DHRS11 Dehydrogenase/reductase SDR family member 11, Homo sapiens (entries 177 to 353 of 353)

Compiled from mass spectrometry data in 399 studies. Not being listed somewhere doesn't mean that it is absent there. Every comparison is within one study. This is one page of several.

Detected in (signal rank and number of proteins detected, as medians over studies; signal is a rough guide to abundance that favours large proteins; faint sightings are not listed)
pluripotent stem cells: rank 3700 of 5600 (1 study)
HCT116 cells: rank 4400 of 8000 (6 studies, 3800 to 5900)
GP2d cells: rank 3900 of 6200 (1 study)
HT-1080 cells: rank 4500 of 8200 (1 study)
iPSC-derived astrocytes (Homo sapiens with JC polyomavirus): rank 4300 of 7600 (1 study)
pelvis bone marrow: rank 3700 of 5500 (1 study)
22Rv1 cells: rank 4100 of 6700 (3 studies, 2500 to 4500)
A431 cells: rank 4400 of 7900 (1 study)
RKO cells: rank 4200 of 7100 (4 studies, 3300 to 5100)
pancreatic tumor: rank 4600 of 8200 (2 studies, 4100 to 5000)
A549 cells: rank 4600 of 8200 (6 studies, 730 to 5500)
breast tumor: rank 4100 of 6700 (1 study)
SUM159PT cells: rank 4100 of 6400 (1 study)
Merkel cell carcinoma xenograft tumor (Homo sapiens with Mus musculus): rank 5400 of 11000 (1 study)
colorectal cancer organoids: rank 4100 of 6400 (1 study)
HaCaT cells: rank 4900 of 9000 (2 studies, 4800 to 5100)
OECM-1 cells: rank 4300 of 6700 (1 study)
H441 cells: rank 4600 of 7700 (2 studies, 4000 to 5200)
LP-1 cells: rank 4800 of 8100 (1 study)
HAP1 cells: rank 4500 of 7200 (7 studies, 2900 to 5000)
HFFF-TERT fibroblasts (Homo sapiens with Human betaherpesvirus 5): rank 4700 of 7800 (1 study)
1321N1 cells: rank 5500 of 11000 (1 study)
PSN1 cells: rank 5000 of 8900 (1 study)
OV231 cells: rank 4500 of 7200 (1 study)
MOLM-13 cells: rank 4400 of 6600 (2 studies, 2200 to 6500)
LX-2 cells: rank 4600 of 7300 (2 studies, 4200 to 5000)
iPSC-derived macrophages: rank 4300 of 6400 (2 studies, 2600 to 6000)
HMy2.C1R cells: rank 4700 of 7700 (1 study)
pancreatic neuroendocrine neoplasm: rank 4600 of 7000 (1 study)
NALM-6 cells: rank 4900 of 8100 (1 study)
OPM-2 cells: rank 4900 of 8100 (1 study)
U937 cells: rank 4500 of 6800 (2 studies, 4300 to 4800)
SNU-C5 cells: rank 4900 of 8000 (1 study)
HEK293 cells: rank 4700 of 7300 (13 studies, middle half 4000 to 4900)
cancer-associated fibroblasts: rank 4400 of 6400 (1 study)
AML cells: rank 4500 of 6600 (1 study)
Flp-In 293 cells: rank 4800 of 7700 (1 study)
cancer cell lines: rank 4600 of 6900 (2 studies, 4600 to 4700)
microglia: rank 4800 of 7200 (1 study)
induced pluripotent stem cells: rank 5000 of 7800 (5 studies, 2000 to 5400)
SNU-423 cells: rank 4600 of 6600 (1 study)
MCF-7 cells: rank 5100 of 8000 (7 studies, 4400 to 5700)
SNU-C5 cells (Homo sapiens with Escherichia coli): rank 5400 of 9100 (1 study)
NCI-H1568 cells: rank 4800 of 7200 (1 study)
embryonic stem cells: rank 5200 of 8100 (4 studies, 3000 to 5800)
MEG-01 cells: rank 5000 of 7400 (1 study)
CD34+ hematopoietic stem/progenitor cells: rank 4900 of 7000 (1 study)
T-REx-293 cells: rank 5500 of 8900 (1 study)
gastric cancer cell lines: rank 5100 of 7500 (1 study)
SK-MEL-147 cells: rank 5300 of 8000 (1 study)
HUVEC: rank 5600 of 8900 (2 studies)
GAMG cells: rank 5100 of 7400 (1 study)
prostate cancer cells: rank 5900 of 9600 (1 study)
induced neurons: rank 5600 of 8700 (2 studies, 4900 to 6300)
kidney tubular epithelial cells: rank 5800 of 9200 (1 study)
SH-SY5Y cells: rank 5900 of 9400 (3 studies, 5500 to 6400)
lymphoma cell lines: rank 5900 of 9100 (1 study)
endothelial colony forming cells: rank 5700 of 8300 (1 study)
trophectoderm-like cells: rank 5800 of 8600 (1 study)
kidney endothelial cells: rank 5800 of 8500 (1 study)
JJN-3 cells: rank 5800 of 8400 (1 study)
D283 Med cells: rank 6200 of 9600 (1 study)
NCI-H929 cells: rank 6000 of 8500 (1 study)
Huh7 cells: rank 6700 of 11000 (1 study)

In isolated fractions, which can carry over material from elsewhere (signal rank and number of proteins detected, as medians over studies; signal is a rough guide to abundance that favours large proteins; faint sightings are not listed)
angular gyrus, sarkosyl-insoluble fraction: rank 520 of 4000 (1 study)
retina, extracellular vesicles: rank 340 of 1300 (1 study)
amniotic fluid, extracellular vesicles: rank 630 of 4100 (2 studies, 590 to 660)
breast adipose tissue, extracellular vesicles: rank 550 of 2300 (1 study)

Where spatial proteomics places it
cytosol (UniProt gives secreted): U2OS cells, Flp-In 293 cells, HEK293 cells, SGBS preadipocytes, iNeurons
cytosol, including cytoskeleton (UniProt gives secreted): HCC827 cells, NCI-H322 cells

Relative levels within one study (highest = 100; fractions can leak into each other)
haematopoietic and lymphoid cancer cell lines 100, large intestine cancer cell lines 80, skin cancer cell lines 66, breast cancer cell lines 62, down to bone cancer cell lines 29
T47D cells 100, MDA-MB-157 cells 47, HCC38 cells 38, BT-20 cells 31, down to MCF7 cells 23
HCC1599 cells 100, HCC2157 cells 71, HCC1937 cells 64, MDA-MB-231 cells 64, down to SUM185PE cells 31
HT-29 cells 100, induced pluripotent stem cells 25, RKO cells 20
A375 cells 100, SH-4 cells 95, G-361 cells 94, SK-MEL-1 cells 36, down to SK-MEL-3 cells 11
adipocytes 100, white adipose tissue 69, stromal vascular fraction 18
HepG2 cells 100, HuH-1 cells 99, HuH-6 cells 97, SNU-387 cells 43, down to HLE cells 4
NCI-H2030 cells 100, K562 cells 79, SK-MEL-2 cells 55, A431 cells 48, down to NCI-H1975 cells 12
SW1990 cells 100, Panc 10.05 cells 88, MIA PaCa-2 cells 44, AsPC-1 cells 43, down to HPAC cells 8
HepG2 cells 100, HuH-1 cells 99, Huh-6 cells 96, SNU-387 cells 42, down to HLE cells 4
red blood cells 100, reticulocytes 41
fractions of neural stem cells: cytosol 100, whole 82, nucleus 40
K562 cells 100, MOLM-16 cells 28, NOMO-1 cells 11
terminal ileum 100, proximal colon 22, distal colon 20
fractions of MDA-MB-231 cells: small extracellular vesicles 100, motile vesicles 75, blebbisomes 67, large extracellular vesicles 49

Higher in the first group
human 22Rv1 prostate cancer cells vs human RWPE-1 benign prostate epithelial cells | 22Rv1 prostate cancer cells vs benign RWPE-1 cells, both in MEM | 2.4× (n=3)
human Calu-3 cells | SARS-CoV-2 infection (24 h) vs mock | 1.9× (n=3)
differentiated epithelial cells of human colon organoids grown in vitro vs stem cells of human colon organoids grown in vitro | differentiated cells vs stem cells | 2.3× (n=3)
cultured human cells (FamC set) | Torin vs DMSO | 1.4× (n=4)
human neural stem cells differentiated in culture for 14 days vs human neural stem cells in culture | 14 days of differentiation (PBS) vs undifferentiated | 1.7× (n=3)
adipocytes differentiated in culture from stromal vascular fraction cells of human subcutaneous adipose tissue | rosiglitazone vs solvent control | 11× (n=7)
human HEK293 cells | COX6B1 knockout vs wild type | 1.6× (n=3)
human HEK293 cells | ATP5F1B knockout vs wild type | 1.6× (n=3)
human HEK cells with inducible His-tagged SPG7 | doxycycline-induced SPG7 E409Q vs uninduced (DMSO) | 1.6× (n=5)
human HEK293T cells | chronic heat stress 39 °C for 4 days vs 37 °C, Hsp90β knockout | 1.5× (n=3)
human HT29 colorectal cancer cells | PHD2 and GSTP1 double knockout vs control | 1.8× (n=3)
human imBMEP-A immortalized bone marrow erythroid progenitor cells | day 7 vs day 0 of differentiation | 3.2× (n=8)
human IMR90 lung fibroblasts | replicative senescence vs proliferative cells | 1.5× (n=4)
human induced pluripotent stem cells 201B7 vs human dermal fibroblasts HDF1388 in culture | iPSC 201B7 vs parental dermal fibroblasts | 6.3× (n=3)
macrophages differentiated from human induced pluripotent stem cells | IL-4 (48 h) vs untreated | 2× (n=3)
human KOLF2.1J iPSCs differentiated into neurons in culture | day 3 of neuronal differentiation vs undifferentiated iPSCs | 1.7× (n=5)
human KOLF2.1J iPSCs differentiated into neurons in culture | day 7 of neuronal differentiation vs undifferentiated iPSCs | 3.3× (n=5)
human KOLF2.1J iPSCs differentiated into neurons in culture | day 10 of neuronal differentiation vs undifferentiated iPSCs | 3.3× (n=5)
human KOLF2.1J iPSCs differentiated into neurons in culture | day 14 of neuronal differentiation vs undifferentiated iPSCs | 4.2× (n=5)
human KOLF2.1J iPSCs differentiated into neurons in culture | day 21 of neuronal differentiation vs undifferentiated iPSCs | 4.4× (n=5)
human jejunal enteroids derived from adult stem cells | basal-out suspension culture vs Matrigel culture, both in differentiation medium for 6 days | 4.6× (n=4)
human jejunal enteroids derived from adult stem cells | apical-out suspension culture vs Matrigel culture, both in differentiation medium for 6 days | 11× (n=4)
human K562 cells with SNORD127 gene inactivated | PMA vs untreated, in SNORD127-inactivated cells | 1.6× (n=3)
FACS-sorted green-labelled human M1B26 cells (transformed MCF10A derivative) vs FACS-sorted red-labelled human MCF10A breast epithelial cells | transformed M1B26 cells vs MCF10A cells | 1.7× (n=5)
human MDA-MB-231 triple-negative breast cancer cells | radioresistant vs parental (radiosensitive) | 1.9× (n=3)
pancreatic cells differentiated in vitro from human embryonic stem cell line HUES8 | day 59 duct-like organoids vs day 13 pancreatic progenitors | 3× (n=3)
human PaTu-8988T pancreatic cancer cells | 5 uM brequinar (24 h) vs DMSO | 1.5× (n=3)
human erythrocytes isolated from peripheral blood vs human circulating reticulocytes isolated from peripheral blood | erythrocytes vs circulating reticulocytes | 2.4× (n=4)
in vitro differentiated human SGBS adipocytes | rosiglitazone vs DMSO (8 days) | 2× (n=3)
in vitro differentiated human SGBS adipocytes | 10 µM TBBPS vs DMSO (8 days) | 1.5× (n=4)
in vitro differentiated human SGBS adipocytes | 10 µM TCBPS vs DMSO (8 days) | 1.6× (n=4)
human SH-SY5Y neuroblastoma cells | differentiated vs undifferentiated, wild type | quantified only in Diff WT (n=3)
skin tape strips from adults with moderate-to-severe atopic dermatitis, abrocitinib arm | abrocitinib 4 weeks vs before treatment, lesional skin | 1.8× (n=11)
post-mortem middle temporal lobe grey matter from human donors | early-onset Alzheimer's disease vs age-matched cognitively unimpaired younger controls | 1.9× (n=11)
human U937 promonocytic cells | DON vs untreated | 1.3× (n=3)
human U937 promonocytic cells | DON plus prostratin vs untreated | 1.4× (n=3)
human WERI-RB1 retinoblastoma cells | etoposide-resistant WERI-ETOR vs parental WERI-RB1 | 3.9× (n=5)

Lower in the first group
adrenal gland tissue from children | adrenocortical tumour vs normal adrenal tissue | 1.7× (n=32)
extracellular vesicles isolated from human amniotic fluid | term vs second trimester gestation | 9.6× (n=6)
ascending colon biopsies from pediatric patients | Crohn's disease affected area vs control | 2.5× (n=32)
ascending colon biopsies from pediatric patients | ulcerative colitis affected area vs control | 3.7× (n=30)
human bone marrow reticulocytes vs human circulating reticulocytes isolated from peripheral blood | bone marrow (immature) reticulocytes vs circulating reticulocytes | quantified only in circulating reticulocytes (n=4)
human C3A hepatocellular carcinoma cells | 3D culture vs 2D culture | 1.6× (n=3)
extracellular vesicles isolated from the interstitium of human colon tissue | colon tumour vs non-tumour mucosa | 2.2× (n=10)
formalin-fixed paraffin-embedded tissue from colorectal cancer patients | primary colorectal cancer tumour vs normal colon tissue | 3.4× (n=16)
colon tissue from colorectal cancer patients | colorectal cancer tumor vs adjacent normal tissue | 4.2× (n=45)
colorectal adenocarcinoma tissue of colorectal cancer patients vs colonic mucosa of colorectal cancer patients | colorectal adenocarcinoma vs matched benign colonic mucosa | 3.4× (n=15)
10-week cortical organoids differentiated from human induced pluripotent stem cells vs human induced pluripotent stem cells (UCLiOO017-A-1 line) | cortical organoids (IDMA medium) vs undifferentiated iPSCs | 2.9× (n=3)
laser-microdissected epithelial cells from human fallopian tube lesions and high-grade serous carcinoma | STIL vs FOXJ1-negative epithelium | 1.7× (n=8)
laser-microdissected epithelial cells from human fallopian tube lesions and high-grade serous carcinoma | invasive carcinoma vs FOXJ1-negative epithelium | 1.6× (n=6)
human HCT116 cells | indisulam (24 h) vs DMSO | 1.7× (n=6)
human HEK293 cells | MFN2-FLAG re-expression vs MFN2 knockout | 1.6× (n=5)
human HEK293T cells | chronic heat stress 39 °C for 1 day vs 37 °C, wild type | 1.8× (n=3)
hepatic progenitor cells (day 9 of differentiation) derived from human embryonic stem cells | HNF4A DNA-binding domain deletion vs wild type, at day 9 | quantified only in Day 9 WT (n=4)
immature hepatocytes (day 16 of differentiation) derived from human embryonic stem cells | HNF4A DNA-binding domain deletion vs wild type, at day 16 | quantified only in Day 16 WT (n=4)
human HMC3 microglial cells | Torin2 (24 h) vs DMSO | 1.6× (n=3)
ileal biopsies from patients with Crohn's disease | ulcer edge vs paired non-involved tissue | 1.6× (n=8)
intestinal biopsies (ileum or colon) from newly diagnosed, treatment-naive patients and healthy controls | Crohn's disease vs healthy control | 3.2× (n=67)
human induced pluripotent stem cells differentiated into keratinocytes in culture | passage 0 vs day 17 of differentiation | 2.4× (n=5)
macrophages differentiated from human induced pluripotent stem cells | IFNγ plus LPS vs IL-4 (48 h) | 2.6× (n=3)
human Ff-I01 iPSCs differentiated into hepatocyte-like cells in 2D culture | day 4 of differentiation vs day 0 iPSCs | 2.4× (n=2)
human Ff-I01 iPSCs differentiated into hepatocyte-like cells in 2D culture | day 7 of differentiation vs day 0 iPSCs | 2.6× (n=3)
human Ff-I01 iPSCs differentiated into hepatocyte-like cells in 2D culture | day 9 of differentiation vs day 0 iPSCs | 2.5× (n=3)
human Ff-I01 iPSCs differentiated into hepatocyte-like cells in 2D culture | day 11 of differentiation vs day 0 iPSCs | 2× (n=3); this study has 3 more such comparisons
human JMSU1 bladder cancer cells | erdafitinib-resistant vs parental | 1.9× (n=3)
human Jurkat T cells | activation for 6 h vs unstimulated | 1.6× (n=3)
human K562 leukemia cells | CDS2 knockout vs control sgRNA | 1.5× (n=4)
formalin-fixed paraffin-embedded liver tissue from patients with hepatocellular carcinoma | lymphocyte-rich hepatocellular carcinoma vs adjacent normal tissue | 3× (n=13)
human MCF-7 breast cancer cells FACS-sorted from 3D spheroids | co-culture with neural progenitor cells vs spheroids alone | 1.7× (n=4)
human MCF7 breast cancer cells | long-term estrogen-deprived (LTED) cells in their own estrogen-free medium vs parental cells in normal medium | 1.7× (n=3)
human MCF7 breast cancer cells | tamoxifen-resistant (TAMR) cells with 4-hydroxytamoxifen vs parental cells in normal medium | 1.5× (n=3)
human MDA-MB-231 breast cancer cells | wild-type CXCR4 overexpression vs control | 2.6× (n=3)
monocyte-derived myeloid cells from healthy human blood donors | CAF-induced MDSC vs immature dendritic cells | 6.8× (n=3)
human PaTu-8902 pancreatic cancer cells | 500 nM brequinar (7 days) vs DMSO | 1.4× (n=3)
human PSN1 pancreatic cancer cells | JNJ-64619178 plus indisulam (96 h) vs DMSO | 1.7× (n=8)
human SK-MEL-2 melanoma cells | CDS2 knockout vs control sgRNA | 1.6× (n=4)

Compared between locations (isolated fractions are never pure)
Homo sapiens | primary adipocytes vs stromal vascular fraction | 4.5× higher (n=7)
extracellular vesicles isolated by density gradient from postmortem brain tissue of individuals with Alzheimer's disease | density fraction 8 vs fraction 1 | 3.4× lower (n=5)
cortical brain tissue of healthy adult humans | isolated cerebral vessels vs bulk cortical tissue | 3.9× lower (n=4)
Homo sapiens | immortalized HCMEC/D3 cells vs primary HBMVEC | 3.5× higher (n=3)
Homo sapiens HEK293F cells | nuclear fraction vs cytoplasmic fraction | quantified only in cytoplasm input (n=4)
Homo sapiens | HepG2 cells vs PH5CH hepatocytes | 2.7× higher (n=3)
Homo sapiens | HLE cells vs PH5CH hepatocytes | 6.9× lower (n=3)
Homo sapiens | HT-29 cells vs iPSCs | 4.1× higher (n=3)
human neural stem cells | nucleus vs whole cell input | 2× lower (n=4)
human neural stem cells | nucleus vs cytosol | 2.5× lower (n=4)
Homo sapiens | islets vs exocrine tissue, non-pregnant | 1.6× lower (n=6)
Homo sapiens | PC3 vs 22RV1 cells, both vehicle controls in full medium | 6.3× lower (n=2)
Homo sapiens skeletal muscle | type II vs type I fibers, before training | 1.6× lower (n=12)
Homo sapiens | whole adipose tissue vs stromal vascular fraction | 3.1× higher (n=7)

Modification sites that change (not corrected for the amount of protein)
S197 phosphorylation (Q6UWP2): human NCI-H358 lung cancer cells | MRTX1257 (72 h) vs DMSO | 1.4× lower (n=4)
S20 phosphorylation (Q6UWP2): human pluripotent stem cells differentiating into cerebral organoids | 8 days vs 0 min of differentiation | 1.3× lower (n=4)